Title: Surface proteome of human RPMI-8226 myeloma cells after CRISPRi knockdown of CD38

CD38 is an ectoenzyme that plasma cells in multiple myeloma carry at high density. Myeloma cells often lose CD38 after treatment with anti-CD38 antibodies such as daratumumab. To mimic this loss, CD38 transcription was repressed in RPMI-8226 myeloma cells by CRISPR interference (dCas9-KRAB with a CD38-targeting guide), and the cells were compared with cells carrying a non-targeting guide. Surface glycoproteins were then biotin-captured and quantified by label-free mass spectrometry.

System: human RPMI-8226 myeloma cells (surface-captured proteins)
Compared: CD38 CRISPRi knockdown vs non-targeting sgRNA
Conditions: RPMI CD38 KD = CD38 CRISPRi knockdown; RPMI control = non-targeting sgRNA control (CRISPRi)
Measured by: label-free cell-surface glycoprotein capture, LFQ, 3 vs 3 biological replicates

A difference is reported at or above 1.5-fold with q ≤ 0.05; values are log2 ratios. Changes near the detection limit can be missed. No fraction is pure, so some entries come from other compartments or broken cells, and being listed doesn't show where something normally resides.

Of 2270 proteins tested, none was higher and 1 lower in “RPMI CD38 KD” than in “RPMI control”.

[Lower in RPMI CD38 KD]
ADP-ribosyl cyclase/cyclic ADP-ribose hydrolase 1 (CD38)	-6.5, 3/3 agree

CD38 itself falls sharply, confirming the knockdown. The study concluded that loss of CD38 alone leads to only limited remodeling of the myeloma surface proteome.